Particulate polar metabolites 10 m above the deep chlorophyll maximum in anticyclonic versus cyclonic eddy centres, North Pacific Subtropical Gyre

Seawater from 10 m above the deep chlorophyll maximum was filtered at the centres of a cyclonic and an anticyclonic mesoscale eddy in the North Pacific Subtropical Gyre, sampled at about the same time of evening. Cyclonic eddies raise nutrient-rich deep water toward the light, while anticyclonic eddies depress it, so the two are expected to support different amounts and kinds of plankton. Polar metabolites were quantified by targeted HILIC mass spectrometry in positive mode.

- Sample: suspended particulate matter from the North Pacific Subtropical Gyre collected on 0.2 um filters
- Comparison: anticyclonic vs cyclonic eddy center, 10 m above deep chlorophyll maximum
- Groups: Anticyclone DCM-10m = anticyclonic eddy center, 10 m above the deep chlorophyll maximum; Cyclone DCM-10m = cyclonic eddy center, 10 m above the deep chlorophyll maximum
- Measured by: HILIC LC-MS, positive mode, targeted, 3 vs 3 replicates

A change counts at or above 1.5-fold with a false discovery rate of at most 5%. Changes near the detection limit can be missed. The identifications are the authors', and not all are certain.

Of 39 compounds compared, none was higher and 4 lower in “Anticyclone DCM-10m” than in “Cyclone DCM-10m”.

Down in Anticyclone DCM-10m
- Dimethylsulfoniopropionate — 4-fold, 3/3 agree, q=0.009
- Creatine — 3.1-fold, 3/3 agree, q=0.02
- Homarine — 2.8-fold, 3/3 agree, q=0.007
- Trigonelline — 2.4-fold, 3/3 agree, q=0.003

The metabolites lower in the anticyclone are the osmolytes DMSP, homarine and trigonelline and the nitrogenous compound creatine, all typical of eukaryotic phytoplankton. Only one eddy of each type was sampled, so eddy type cannot be separated from other differences between the two sites.